Title: Beta-amylase 3, chloroplastic (BAM3), Arabidopsis thaliana [O23553]

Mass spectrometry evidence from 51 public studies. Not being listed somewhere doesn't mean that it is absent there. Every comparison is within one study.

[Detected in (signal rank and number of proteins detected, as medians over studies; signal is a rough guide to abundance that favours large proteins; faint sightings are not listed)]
- leaf | no. 570 of 2500 (15 studies, middle half 390 to 880)
- rosette | no. 610 of 2500 (5 studies, 350 to 1600)
- leaf epidermis (Arabidopsis thaliana with Fusarium graminearum) | no. 780 of 3600 (1 study)
- leaf epidermis | no. 880 of 3700 (1 study)
- whole plant | no. 1100 of 4600 (5 studies, 790 to 1800)
- seedling | no. 1300 of 4300 (13 studies, middle half 960 to 1300)
- shoot | no. 1500 of 4400 (5 studies, 710 to 3000)
- seedling (Arabidopsis thaliana with Actinacidiphila cocklensis) | no. 1300 of 2400 (1 study)
- phyllosphere (Methylobacterium extorquens with Arabidopsis thaliana) | no. 1200 of 2200 (1 study)
- seedling (Arabidopsis thaliana with Actinacidiphila bryophytorum) | no. 1300 of 2400 (1 study)

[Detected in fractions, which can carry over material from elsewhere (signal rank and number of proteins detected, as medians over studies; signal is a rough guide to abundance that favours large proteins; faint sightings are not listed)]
- leaf, ammonium sulfate fraction | no. 140 of 1300 (1 study)
- leaf, soluble fraction | no. 370 of 2000 (2 studies, 220 to 510)
- chloroplasts | no. 640 of 3700 (1 study)
- leaf, membranes | no. 620 of 2600 (1 study)

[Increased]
- 24 h white light vs 0 h (etiolated) [whole seedlings of Arabidopsis thaliana Col-0 grown 3 days in the dark]: 3.6× (n=3)
- 48 h white light vs 0 h (etiolated) [whole seedlings of Arabidopsis thaliana Col-0 grown 3 days in the dark]: 6.5× (n=3)
- 72 h white light vs 0 h (etiolated) [whole seedlings of Arabidopsis thaliana Col-0 grown 3 days in the dark]: 10× (n=3)
- 96 h white light vs 0 h (etiolated) [whole seedlings of Arabidopsis thaliana Col-0 grown 3 days in the dark]: 12× (n=3)

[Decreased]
- cold (5 °C, 7 days) at low light vs 20 °C at standard light, both with dexamethasone [leaves of hydroponically grown Arabidopsis thaliana plants carrying dexamethasone-inducible Agrobacterium ipt (DEX:IPT)]: 5×
- cold (5 °C, 7 days) in the dark vs 20 °C at standard light, both with dexamethasone [leaves of hydroponically grown Arabidopsis thaliana plants carrying dexamethasone-inducible Agrobacterium ipt (DEX:IPT)]: 2.1×
- pNHP2 line vs wild type [leaves of 28-day-old Arabidopsis thaliana plants]: 1.6× (n=3)
- cycloheximide (24 h) vs no cycloheximide (24 h), wild type [15-day-old Arabidopsis thaliana Col-0 seedlings grown on MS agar with 1% sucrose]: 1.9× (n=5)
- lincomycin vs untreated, in Col-0 [6-day-old Arabidopsis thaliana Col-0 seedlings]: quantified only in Col-0 control (n=3)
- carbon starvation vs control with carbon [Arabidopsis thaliana Col-0 plants]: 13× (n=4)
- nitrogen starvation vs control with nitrogen [Arabidopsis thaliana Col-0 plants]: 1.9× (n=4)
- carbon starvation vs control with carbon, in atg5 knockout [Arabidopsis thaliana plants]: 3.3× (n=4)
- carbon starvation vs control with carbon, in atg7 knockout [Arabidopsis thaliana plants]: 3.8× (n=4)
- carbon starvation vs control with carbon, in atg8 nine-gene mutant [Arabidopsis thaliana plants]: 4.6× (n=4)

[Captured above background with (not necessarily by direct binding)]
- BIN2-YFP-TurboID vs YFP-YFP-TurboID proximity labeling [transgenic Arabidopsis thaliana seedlings expressing TurboID fusions, grown 16 days on 14N or 15N medium]: 6.5× (n=2)
- AHA-labelled click enrichment vs no-AHA control [click-enriched newly synthesized proteins from Arabidopsis thaliana seedlings]: 2× (n=4)